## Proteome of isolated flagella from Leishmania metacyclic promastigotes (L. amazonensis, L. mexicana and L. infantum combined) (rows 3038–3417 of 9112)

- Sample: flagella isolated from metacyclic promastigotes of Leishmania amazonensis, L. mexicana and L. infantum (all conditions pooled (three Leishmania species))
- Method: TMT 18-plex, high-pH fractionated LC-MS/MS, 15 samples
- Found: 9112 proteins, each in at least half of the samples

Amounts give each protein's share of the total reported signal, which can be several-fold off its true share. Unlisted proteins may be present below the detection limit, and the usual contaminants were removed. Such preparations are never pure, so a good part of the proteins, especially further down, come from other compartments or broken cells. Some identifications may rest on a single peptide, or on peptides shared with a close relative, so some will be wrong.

Uncharacterized protein (LMXM_34_3120): 50 ppm; Domain_of_uncharacterized_function_(DUF4139)_-_pu tative (LINF_290028700): 50 ppm; aspartyl aminopeptidase (LMXM_08_29_2360): 50 ppm; Uncharacterized protein (LINJ_07_0330): 50 ppm; MutS domain V family protein (CGC20_30515): 50 ppm; Protein kinase domain-containing protein (LMXM_18_0270): 50 ppm; DNA-damage inducible protein DDI1-like protein (LMXM_01_0610): 50 ppm; Hypothetical_protein_-_conserved (LINF_280016200): 50 ppm; DRBM domain-containing protein (LMXM_15_0620): 50 ppm; Hypothetical_protein_conserved (CGC20_0135): 50 ppm; Uncharacterized protein (LMXM_29_1040): 50 ppm; Uncharacterized protein (LMXM_05_0650): 50 ppm; Uncharacterized protein (LMXM_20_1260): 50 ppm.
PDZ domain-containing protein (CGC21_0795): 50 ppm; Cyclin-e binding protein 1-like protein (LINJ_36_2730): 50 ppm; Leishmanolysin (LtaPh_1009441): 50 ppm; Putative U2 splicing auxiliary factor (LMXM_03_0190): 50 ppm; Hypothetical_protein_conserved (LDHU3_21.2390): 50 ppm; Protein phosphatase 2C-like protein (LINJ_14_0960): 50 ppm; Dynein heavy chain region D6 P-loop domain-containing protein (GH5_02913): 50 ppm; DUF7920 domain-containing protein (CGC21_17510): 50 ppm; Cyclic nucleotide-binding domain-containing protein (LMXM_08_29_1040): 50 ppm; Pre-mRNA-splicing factor Syf1-like N-terminal HAT-repeats domain-containing protein (LMXM_36_4280): 50 ppm; RING-type domain-containing protein (LMXM_17_0400): 50 ppm; VASt domain-containing protein (LBRM_32_2920): 50 ppm; GOLD domain-containing protein (LMXM_30_2730): 50 ppm.
Ubiquitin carboxyl-terminal hydrolase family protein (CGC20_36585): 50 ppm; PDZ domain-containing protein (LMXM_04_0710): 49 ppm; BING4 C-terminal domain-containing protein (LMXM_23_0620): 49 ppm; Core histone H2A/H2B/H3/H4 family protein (CGC20_9015): 49 ppm; TPR repeat family protein (CGC20_30800): 49 ppm; R3H domain-containing protein (LMXM_28_2520): 49 ppm; HpcH/HpaI aldolase/citrate lyase domain-containing protein (LtaPh_2521351): 49 ppm; inorganic diphosphatase (LINF_110007000): 49 ppm; Proteophosphoglycan ppg4 (LMXM_30_2140): 49 ppm; Signal recognition particle subunit SRP68 (LMXM_33_2790): 49 ppm; Eukaryotic initiation factor 4E family protein (CGC21_22760): 49 ppm; Protein kinase domain-containing protein (LMXM_31_0120): 49 ppm; GTP-binding protein (LSCM4_03666): 49 ppm.
Ferric reductase (LFR1): 49 ppm; Hypothetical_protein_-_conserved (LINF_360042400): 49 ppm; Uncharacterized protein (LINJ_20_1300): 49 ppm; Uncharacterized protein (LMXM_33_0660): 49 ppm; Uncharacterized protein (LMXM_19_0540): 49 ppm; Flagellar attachment zone protein (LMXM_33_0680): 49 ppm; Dynein light chain (LSCM1_01071): 49 ppm; Putative deoxyuridine triphosphatase (Dutp diphosphatase) (LMXM_06_0560): 49 ppm; Hypothetical_protein_-_conserved (LINF_230006700): 49 ppm; Paraflagellar rod protein 1D, putative (LPMP_291770): 49 ppm; Phosphatidic acid phosphatase protein-like protein (LMXM_19_1350): 49 ppm; PPM-type phosphatase domain-containing protein (LMJF_32_1690): 49 ppm; WD domain, G-beta repeat family protein (CGC21_35490): 49 ppm.
Protein tyrosine phosphatase-likie protein (LINJ_16_0260): 49 ppm; Proteasome subunit alpha type (Pa): 49 ppm; Cullin-like protein-like protein (LdCL_240029400): 49 ppm; Translation initiation factor eIF2B subunit delta (CGC20_32775): 49 ppm; Endoplasmic reticulum vesicle transporter C-terminal domain-containing protein (LMXM_11_0020): 49 ppm; RNA uridylyltransferase (LMXM_19_1410): 49 ppm; Putative centrin (LMXM_31_0660): 48 ppm; Kinesin-like protein (LMXM_30_0290): 48 ppm; Uncharacterized protein (LSCM4_03187): 48 ppm; Phosphoglycerate_mutase_protein_-_putative (LINF_080005500): 48 ppm; GPI-GlcNAc transferase complex PIG-H component conserved domain-containing protein (LMXM_01_0330): 48 ppm; Prefoldin subunit 4 (LMXM_25_0820): 48 ppm; Uncharacterized protein (LMXM_08_29_0570): 48 ppm.
Carboxypeptidase (LMXM_18_0450): 48 ppm; Uncharacterized protein (LINJ_30_0580): 48 ppm; Protein farnesyltransferase/geranylgeranyltransferase type-1 subunit alpha (LMXM_08_29_1950): 48 ppm; Uncharacterized protein (LMXM_30_2170): 48 ppm; J domain-containing protein (LMXM_34_4040): 48 ppm; thioredoxin-dependent peroxiredoxin (TRYP6): 48 ppm; Protein phosphatase-like protein (LMXM_27_2320): 48 ppm; Uncharacterized protein (CGC20_19195): 48 ppm; Hypothetical_protein_conserved (CGC20_16985): 48 ppm; Uncharacterized protein (LMXM_36_1780): 48 ppm; Uncharacterized protein (LINJ_05_0490): 48 ppm; Uncharacterized protein (LMXM_21_0940): 48 ppm; Ribosomal RNA-processing protein 12-like conserved domain-containing protein (LMXM_32_2530): 48 ppm.
Putative mitogen activated protein kinase (LMXM_32_1380): 48 ppm; E2 ubiquitin-conjugating enzyme (LMXM_31_0700): 48 ppm; Histone H4 (LMJF_15_0010): 48 ppm; Putative dihydroorotase (LMXM_16_0580): 48 ppm; BRCT domain-containing protein (LMXM_17_0410): 48 ppm; mannose-6-phosphate isomerase (mpi): 48 ppm; Uncharacterized protein (LMXM_36_0030): 48 ppm; Putative kinesin (LMXM_14_0810): 48 ppm; Heat Shock Protein 70 (hsp): 47 ppm; WW domain-containing protein (LMXM_31_0440): 47 ppm; Rhodanese domain-containing protein (LMXM_29_3530): 47 ppm; Diacylglycerol kinase (CGC20_14100): 47 ppm; Kinesin_-_putative (LINF_180021600): 47 ppm.
Uncharacterized protein (LDBPK_010060): 47 ppm; Metallo-beta-lactamase domain-containing protein (LMXM_22_1120): 47 ppm; Uncharacterized protein (LINJ_23_0810): 47 ppm; Plastid-encoded RNA polymerase subunit alpha (LDHU3_19.0740): 47 ppm; Cdc2-related kinase (CRK3): 47 ppm; Leishmanolysin (CGC20_36130): 47 ppm; Tectonic domain-containing protein (LMXM_36_3657): 47 ppm; CHORD domain-containing protein (LMXM_20_1620): 47 ppm; 60S acidic ribosomal protein P2 (LDBPK_151190): 47 ppm; Putative DNA mismatch repair protein (LMXM_32_0410): 47 ppm; Prefoldin subunit (LMXM_29_0830): 47 ppm; Uncharacterized protein (LINJ_35_4620): 47 ppm; MYND-type domain-containing protein (LMXM_31_3390): 47 ppm.
Uncharacterized protein (LINJ_21_2030): 47 ppm; Uncharacterized protein (LMXM_19_0570): 47 ppm; Uncharacterized protein (LMXM_31_2770): 47 ppm; CS domain family protein (CGC20_7350): 47 ppm; Vacuolar protein-sorting-associated protein 36 (CGC21_19220): 47 ppm; 15 kDa PDI (pdi-15): 47 ppm; Tubulin beta chain (LBRM2904_08.1230): 47 ppm; Dynein heavy chain (LMXM_26_2410): 47 ppm; Uncharacterized protein (CGC20_38215): 47 ppm; Intergrin alpha chain protein (LMXM_08_29_0710): 47 ppm; J domain-containing protein (LMXM_36_1330): 47 ppm; Uncharacterized protein (LMJF_30_2390): 47 ppm; Actin-like_protein (LBRM2904_13.1090): 47 ppm.
Putative U3 small nucleolar ribonucleoprotein protein MPP10 (LMXM_08_29_0750): 47 ppm; U3 small nucleolar RNA-associated protein 6 (LMXM_34_1990): 47 ppm; Uncharacterized protein (LMXM_33_3290): 47 ppm; Hypothetical_protein_conserved (CGC20_5990): 47 ppm; Cilia- and flagella-associated protein 61 N-terminal domain-containing protein (LMJF_26_0650): 47 ppm; Putative ATP-dependent RNA helicase (LMXM_30_0250): 46 ppm; N-terminal region of Chorein, a TM vesicle-mediated sorter family protein (LMJF_16_0780): 46 ppm; Enoyl-CoA_hydratase/isomerase-like_protein (LINF_290030800): 46 ppm; Putative small GTP-binding protein Rab18 (LMXM_32_1840): 46 ppm; Uncharacterized protein (LMXM_18_0970): 46 ppm; Nucleoporin Nup133/Nup155-like N-terminal domain-containing protein (LMXM_21_0750): 46 ppm; Uncharacterized protein (CGC21_24645): 46 ppm; Uncharacterized protein (LMXM_05_0940): 46 ppm.
PDZ domain-containing protein (LMXM_12_1120): 46 ppm; Uncharacterized protein (LINJ_23_1170): 46 ppm; Uncharacterized protein (LINJ_34_0230): 46 ppm; Kinesin_-_putative (LINF_290031600): 46 ppm; Splicing_factor_ptsr1-like_protein/GeneDB:LmjF.07.0870 (LDHU3_07.1200): 46 ppm; Putative kinesin (LMXM_05_0630): 46 ppm; Nascent polypeptide-associated complex subunit alpha-like UBA domain-containing protein (CUR178_04745): 46 ppm; DUF306 domain-containing protein (LMXM_17_0890): 46 ppm; poly(A)-specific ribonuclease (LDBPK_221480): 46 ppm; Surface antigen protein 2 (LINJ.12.0690): 46 ppm; Uncharacterized protein (CGC20_13665): 46 ppm; Thioredoxin-like protein (LMXM_34_1250): 46 ppm; Uncharacterized protein (LMXM_06_0190): 46 ppm.
Uncharacterized protein (LPMP_231000): 46 ppm; PA26 p53-induced protein (Sestrin) family protein (CGC21_3220): 46 ppm; Mitogen-activated protein kinase 5, putative (CGC20_6385): 46 ppm; snRNP core protein D1 (LMXM_22_1060): 46 ppm; Uncharacterized protein (LMXM_30_0620): 46 ppm; Uncharacterized protein (LMXM_32_0950): 46 ppm; Cilia- and flagella-associated protein 418 (LINF_340037000): 46 ppm; Uncharacterized protein (LMXM_32_0060): 46 ppm; 2-oxoglutarate dehydrogenase, e3 component,lipoamidedehydrogenase-like protein (LMXM_30_2640): 46 ppm; Ubiquitin thioesterase OTU (LdCL_360070200): 46 ppm; Qc-SNARE_protein_-_putative (LINF_080005200): 46 ppm; Protein phosphatase (LMXM_25_2060): 46 ppm; Calpain catalytic domain-containing protein (CUR178_03513): 46 ppm.
RNA-binding protein-like protein (LINJ_34_4190): 45 ppm; Staphylococcal_nuclease_homologue/Tudor_domain_co ntaining_protein (LBRM2904_32.0980): 45 ppm; Na/H antiporter-like protein (LMXM_23_0830): 45 ppm; Uncharacterized protein (CGC21_23065): 45 ppm; inositol-phosphate phosphatase (LMXM_15_0880): 45 ppm; Eukaryotic translation initiation factor 5B (LINJ_33_2880): 45 ppm; CS domain-containing protein (LMXM_34_2530): 45 ppm; Replication_factor_A_protein_3 (LBRM2904_34.3280): 45 ppm; Membrane-associated protein (LMXM_07_0830): 45 ppm; NADH:flavin_oxidoreductase/NADH_oxidase_-_putative (LINF_120015500): 45 ppm; Outer row dynein-assembly protein 7 (LMXM_31_0730): 45 ppm; Uncharacterized protein (LMXM_29_1690): 45 ppm; Adenylosuccinate synthetase (LMXM_13_1190): 45 ppm.
SKP1 component dimerisation domain-containing protein (LMXM_09_1170): 45 ppm; Uncharacterized protein (LMXM_06_0540): 45 ppm; Endonuclease/exonuclease/phosphatase-likeprotei n (LDBPK_281000): 45 ppm; Inositol-1,4,5-trisphosphate (IP3) 5-phosphatase,putative (LMXM_11_1010): 45 ppm; TsaA-like domain-containing protein (LMXM_22_0590): 45 ppm; ZC3H15/TMA46 family C-terminal domain-containing protein (LMXM_10_0790): 45 ppm; non-specific serine/threonine protein kinase (LMXM_36_1530): 45 ppm; Uncharacterized protein (LMXM_32_1120): 45 ppm; Uncharacterized protein (LMXM_02_0650): 45 ppm; tryptophan--tRNA ligase (CGC20_26030): 45 ppm; SEC7 domain-containing protein (LMXM_07_0120): 45 ppm; Uncharacterized protein (LMXM_30_1520): 45 ppm; SEP domain-containing protein (LMXM_36_5440): 45 ppm.
Hypothetical_protein_-_conserved (LINF_240025700): 45 ppm; Uncharacterized protein (CGC20_17545): 45 ppm; Uncharacterized protein (LMXM_36_1290): 45 ppm; F-box domain-containing protein (LMXM_28_2850): 45 ppm; Trafficking protein particle complex subunit (LMXM_16_1400): 45 ppm; Endoplasmic reticulum transmembrane protein (LMXM_30_2715): 45 ppm; Myosin heavy chain kinase c-like protein (LMXM_25_0680): 45 ppm; Putative amino acid transporter aATP11 (LMXM_30_0350): 45 ppm; NADP-dependent alcohol dehydrogenase, putative (LtaPh_2304400): 45 ppm; Protein kinase domain family protein (CGC20_30620): 45 ppm; Hypothetical_protein_-_conserved (LINF_020010600): 45 ppm; Histone H2B (LINF_170019500): 45 ppm; BEACH domain-containing protein (LMXM_34_1620): 44 ppm.
Uncharacterized protein (LMXM_21_1260): 44 ppm; Thiol-dependent reductase 1 (LtaPh_3302700): 44 ppm; Protein kinase, putative (LDBPK_071050): 44 ppm; p21 antigen protein (LMXM_34_5290): 44 ppm; Cyclic nucleotide-binding domain-containing protein (LBRM_13_0150): 44 ppm; Uncharacterized protein (LMXM_32_3160): 44 ppm; Putative dynein heavy chain (LMJF_14_1060): 44 ppm; Non-specific serine/threonine protein kinase (LSCM4_01144): 44 ppm; Calmodulin-like protein (CGC20_22740): 44 ppm; TOG domain-containing protein (LMXM_29_2640): 44 ppm; Coiled-coil_domain-containing_protein_66_-_putative (LINF_210017900): 44 ppm; Putative N-acyl-L-amino acid amidohydrolase (LINJ_31_1130): 44 ppm; Hypothetical_protein_-_conserved (LINF_320017900): 44 ppm.
proline--tRNA ligase (LINJ_18_1230): 44 ppm; Bifunctional dihydrofolate reductase-thymidylate synthase (CGC20_19940): 44 ppm; AAA+ ATPase domain-containing protein (LSCM4_04056): 44 ppm; Serine/threonine-protein phosphatase (CGC20_2125): 44 ppm; AAA+ ATPase domain-containing protein (LSCM1_03608): 44 ppm; very-long-chain (3R)-3-hydroxyacyl-CoA dehydratase (LMXM_05_0280): 44 ppm; Protein kinase domain family protein (CGC21_33275): 44 ppm; Poly(A)-binding_protein_3/GeneDB:LmjF.25.0080 (LDHU3_25.0110): 44 ppm; Leucine-rich repeat family protein (CGC20_24940): 44 ppm; UDENN domain-containing protein (CGC21_13390): 44 ppm; Uncharacterized protein (LINJ_36_3450): 44 ppm; Cilia- and flagella-associated protein 299 (CGC20_8115): 44 ppm; Zinc finger, C3HC4 type (RING finger) family protein (CGC20_13420): 44 ppm.
Probable eukaryotic initiation factor 4A (CGC21_0570): 44 ppm; YbaK/aminoacyl-tRNA synthetase-associated domain-containing protein (LMXM_21_0910): 44 ppm; EVE domain family protein (CGC20_18655): 44 ppm; Cilia- and flagella-associated protein 300 (CGC20_3590): 44 ppm; Stress-induced_protein_sti1 (LINF_080016000): 44 ppm; T-complex_protein_10_C-inus_putative/Pfam:PF07202 (LDHU3_13.1840): 44 ppm; Uncharacterized protein (LMXM_13_1320): 44 ppm; Uncharacterized protein (LMXM_33_0580): 44 ppm; Hypothetical_protein_-_conserved (LINF_330038300): 44 ppm; Mitochondrial import inner membrane translocase subunit (CUR178_04915): 44 ppm; NAD binding domain of 6-phosphogluconate dehydrogenase family protein (CGC20_7600): 44 ppm; Amidase domain-containing protein (LMXM_16_1360): 44 ppm; ABC-2 type transporter family protein (CGC20_30315): 44 ppm.
NADH dehydrogenase [ubiquinone] 1 beta subcomplex subunit 11, mitochondrial (LMXM_05_0880): 44 ppm; Elongation of fatty acids protein (LMXM_14_0640): 44 ppm; Small GTP binding protein rab6-like protein (LMXM_02_0260): 43 ppm; Uncharacterized protein (LINJ_27_2040): 43 ppm; Cystathionine beta-lyase-like protein (LtaPh_1404400): 43 ppm; U2A'/phosphoprotein 32 family A C-terminal domain-containing protein (LMXM_23_1470): 43 ppm; ABC transporter family protein (CGC21_11525): 43 ppm; Uncharacterized protein (LMXM_19_1010): 43 ppm; Uncharacterized protein (LPMP_101000): 43 ppm; Cytoplasmic dynein 2 light intermediate chain 1 (LINJ_32_3430): 43 ppm; Putative leucine-rich repeat protein (LMJF_09_0530): 43 ppm; Hypothetical_protein_conserved (CGC21_38185): 43 ppm; Cytochrome b5 heme-binding domain-containing protein (LMJF_34_3050): 43 ppm.
P22 protein, putative (LtaPh_3010800): 43 ppm; Regulatory subunit of type II PKA R-subunit family protein (CGC20_2425): 43 ppm; Putative sugar transporter (LMXM_24_0680): 43 ppm; Eukaryotic initiation factor 4E family protein (CGC20_29595): 43 ppm; Putative serine/threonine kinase (Putative protein kinase) (LMXM_07_0900): 43 ppm; Putative 40S ribosomal protein S4 (LMXM_13_1220): 43 ppm; Archaic_translocase_outer_mitochondrial_membrane_ 46_kDa_subunit_-_putative (LINF_280014900): 43 ppm; Putative calpain-like cysteine peptidase (LMXM_18_1060): 43 ppm; Putative ABC transporter domain protein (LMXM_08_29_1640): 43 ppm; Putative 60S ribosomal protein L13 (LMXM_08_29_2460): 43 ppm; Metallo-beta-lactamase family-like protein (LMXM_21_0670): 43 ppm; Bms1-type G domain-containing protein (LMXM_07_0470): 43 ppm; Uncharacterized protein (LMXM_31_3610): 43 ppm.
50S ribosome-binding GTPase/Miro-like protein/Ras family, putative (CGC21_21205): 43 ppm; Uncharacterized protein (LMXM_21_1500): 43 ppm; Uncharacterized protein (LMXM_08_29_2610): 43 ppm; Peroxin-12 (CGC21_18995): 43 ppm; Putative integral membrane protein (CGC20_11360): 43 ppm; Putative kinesin (LINJ_29_1060): 43 ppm; 40S ribosomal protein S25 (LINF_250018100): 43 ppm; Uncharacterized protein (LMXM_36_5290): 43 ppm; Uncharacterized protein (LMXM_08_29_0810): 43 ppm; 110: 43 ppm; non-specific serine/threonine protein kinase (CUR178_00856): 43 ppm; Putative eukaryotic translation initiation factor eIF-4E (LINJ_27_1520): 43 ppm; C2 domain-containing protein (LMXM_33_2540): 43 ppm.
glycine--tRNA ligase (LSCM1_00413): 43 ppm; Serine/threonine-protein phosphatase (LDBPK_340900): 42 ppm; MPN domain-containing protein (LMXM_25_1290): 42 ppm; Mitochondrial RNA binding protein MRP family protein (CGC20_32830): 42 ppm; non-specific serine/threonine protein kinase (LMXM_29_1000): 42 ppm; Small ribosomal subunit protein mS29 (LMXM_12_0040): 42 ppm; BTB domain-containing protein (LMXM_22_1030): 42 ppm; VIT family protein (CGC20_25000): 42 ppm; CWF21 domain-containing protein (LMXM_30_1680): 42 ppm; Tubulin gamma chain (LMXM_25_0960): 42 ppm; Inositol/phosphatidylinositol phosphatase,putative (LMXM_15_1210): 42 ppm; Mitochondrial RNA binding protein 1 (LMXM_27_1110): 42 ppm; Serine/threonine-protein kinase TOR (LMXM_36_6320): 42 ppm.
Proteasome subunit alpha type (LMXM_11_0240): 42 ppm; diacylglycerol O-acyltransferase (CGC21_8885): 42 ppm; Uncharacterized protein (CGC21_21270): 42 ppm; 3-mercaptopyruvate sulfurtransferase (CGC20_24145): 42 ppm; T-complex protein 1 subunit gamma (LMXM_23_1220): 42 ppm; PUA domain-containing protein (LMXM_11_0180): 42 ppm; Flagellar attachment zone protein 1 conserved domain-containing protein (LMXM_21_1240): 42 ppm; SET domain-containing protein (LMXM_20_1430): 42 ppm; Uncharacterized protein (LMXM_24_1490): 42 ppm; Protein pelota homolog (LMJF_26_0200): 42 ppm; Uncharacterized protein (LINJ_36_2400): 42 ppm; Protein kinase domain-containing protein (LMXM_26_2060): 42 ppm; Mitochondrial SSU ribosomal protein (LMXM_27_0630): 42 ppm.
Putative kinesin (LMXM_19_0680): 42 ppm; Uncharacterized protein (LMXM_30_1380): 42 ppm; Uncharacterized protein (LINJ_08_0630): 42 ppm; Mitogen-activated protein kinase (LMXM_19_1440): 42 ppm; Uncharacterized protein (LMXM_13_0970): 42 ppm; Uncharacterized protein (LINJ_19_0560): 42 ppm; Flavoprotein subunit-like protein (LMXM_07_0800): 42 ppm; Uncharacterized protein (LINJ_35_4450): 42 ppm; Pescadillo homolog (LMXM_04_0810): 42 ppm; Putative kinesin K39 (LINJ_14_1190): 42 ppm; Autophagy-related protein (LMXM_19_1630): 42 ppm; Endonuclease/Exonuclease/phosphatase family protein (CGC21_12915): 42 ppm; Methyltransferase type 11 domain-containing protein (LMXM_16_0960): 42 ppm.
Serine/threonine-protein phosphatase (LINJ_05_0100): 42 ppm; Putative ubiquitin hydrolase (LINJ_15_1320): 41 ppm; Uncharacterized protein (LMXM_22_0800): 41 ppm; CS domain-containing protein (LMXM_33_0210): 41 ppm; Acetoin dehydrogenase e3 component-like protein (CGC21_10930): 41 ppm; Uncharacterized protein (LMXM_34_5270): 41 ppm; AAA+ ATPase domain-containing protein (LMXM_08_1000): 41 ppm; Hypothetical_protein (LBRM2904_04.1340): 41 ppm; PRORP domain-containing protein (LMXM_34_5090): 41 ppm; Uncharacterized protein (LINJ_07_1220): 41 ppm; CRAL-TRIO domain-containing protein (LMXM_30_0360): 41 ppm; Putative nuclear pore complex protein family protein (CGC20_18640): 41 ppm; Fibronectin_type_III_domain_containing_protein_pu tative/Pfam:PF00041 (LDHU3_26.3120): 41 ppm.
CRAL/TRIO domain containing protein, putative (CGC20_33980): 41 ppm; Right handed beta helix region family protein (CGC20_24710): 41 ppm; Uncharacterized protein (LMXM_36_1510): 41 ppm; Large ribosomal subunit protein bL21m (LMXM_14_0780): 41 ppm; Trifunctional enzyme alpha subunit, mitochondrial-like protein (LINJ_26_1530): 41 ppm; Enkurin domain-containing protein (LMXM_29_1730): 41 ppm; Archaic translocase outer mitochondrial membrane 40 (LSCM1_01247): 41 ppm; Tetratricopeptide SHNi-TPR domain-containing protein (LMXM_36_4040): 41 ppm; Katanin p60 ATPase-containing subunit A1 (KATNA1): 41 ppm; Serine/threonine-protein kinase TOR (CGC21_27365): 41 ppm; Uncharacterized protein (LMXM_22_1080): 41 ppm; DNA replication licensing factor MCM6 (LMXM_28_2385): 41 ppm; Putative rrp44p homologue (LMXM_28_0330): 41 ppm.
DUF3456 domain-containing protein (LMXM_36_5650): 41 ppm; Uncharacterized protein (LMXM_06_1100): 41 ppm; Putative ubiquitin-like protein (LINJ_36_0590): 41 ppm; Transmembrane protein (LMXM_34_4510): 41 ppm; Nuclear migration protein nudC (LMXM_14_0450): 41 ppm; WD_domain_-_G-beta_repeat_-_putative (LINF_170008600): 41 ppm; Coiled-coil domain-containing protein 6 (LMXM_33_2360): 41 ppm; BLOC-1-related complex subunit 5 (LMXM_27_2450): 41 ppm; Glucokinase 1-like protein (LMXM_36_2320): 41 ppm; Amastin-like protein (LMXM_16_0490): 41 ppm; Tubulin beta chain (Q25314): 41 ppm; Uncharacterized protein (LMXM_30_2360): 41 ppm; Dienelactone hydrolase family protein (CGC21_38650): 41 ppm.
Uncharacterized protein (LMJF_04_0630): 41 ppm; Protein kinase domain-containing protein (LMXM_21_0873): 41 ppm; Putative poly-zinc finger protein 2 (LMXM_36_1635): 41 ppm; DNA/pantothenate metabolism flavoprotein C-terminal domain-containing protein (LINJ_25_1980): 40 ppm; Uncharacterized protein (LMXM_26_0370): 40 ppm; Temperature dependent protein affecting M2 dsRNA replication (LMXM_21_0820): 40 ppm; Uncharacterized protein (CGC20_37855): 40 ppm; Hypothetical_protein_-_conserved (LINF_160016600): 40 ppm; Mitogen-activated protein kinase (Q4TZP9): 40 ppm; Putative calpain-like cysteine peptidase (LMJF_20_1185): 40 ppm; Uncharacterized protein (LINJ_08_0820): 40 ppm; Uncharacterized protein (LMXM_30_1500): 40 ppm; Uncharacterized protein (LMXM_30_0040): 40 ppm.
Uncharacterized protein (LINJ_26_1060): 40 ppm; NUC153 domain-containing protein (LMXM_26_1250): 40 ppm; Hypothetical_protein (LINF_290008100): 40 ppm; Uncharacterized protein (LMXM_02_0590): 40 ppm; Uncharacterized protein (LINJ_34_3260): 40 ppm; Putative bystin (LMXM_29_0480): 40 ppm; Multicopper oxidase (LMXM_03_0950): 40 ppm; Zinc finger protein 2 (LSCM1_03359): 40 ppm; glutamate--tRNA ligase (CGC20_6220): 40 ppm; Uncharacterized protein (LINJ_26_2000): 40 ppm; Uncharacterized protein (LMXM_15_0410): 40 ppm; ATP-dependent protease HslVU, ATPase subunit (CGC21_18420): 40 ppm; Sas10 C-terminal domain-containing protein (LMXM_28_0720): 40 ppm.
Casein kinase II subunit beta (CGC21_14940): 40 ppm; Putative kinesin (LMXM_18_1530): 40 ppm; Glucosidase II beta subunit-like protein (LMXM_09_0610): 40 ppm.